## Akkermansia muciniphila Thioredoxin domain (Amuc_0147)

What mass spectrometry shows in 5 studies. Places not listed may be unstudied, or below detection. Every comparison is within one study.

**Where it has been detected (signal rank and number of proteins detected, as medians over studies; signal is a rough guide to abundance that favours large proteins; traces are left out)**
• cultured cells  rank 28 of 710 (3 studies, 13 to 140)
• feces (Mus musculus with Bacteroides caecimuris with Akkermansia muciniphila)  rank 690 of 3900 (1 study)

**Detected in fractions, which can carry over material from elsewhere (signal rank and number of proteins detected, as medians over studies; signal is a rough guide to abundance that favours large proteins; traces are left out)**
• cultured cells, EV-free supernatant  rank 15 of 1000 (1 study)
• cultured cells, extracellular vesicles  rank 200 of 1200 (1 study)

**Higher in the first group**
• feces of gnotobiotic mice colonized with Bacteroides caecimuris; added Akkermansia muciniphila vs Bacteroides caecimuris alone, in Hsp60-deleted mice: quantified only in Hsp60 deletion, +Akkermansia (n=6)

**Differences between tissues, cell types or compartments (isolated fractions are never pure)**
• secreted fractions of Akkermansia muciniphila culture medium; extracellular vesicles vs EV-free supernatant: 7.8× lower (n=3)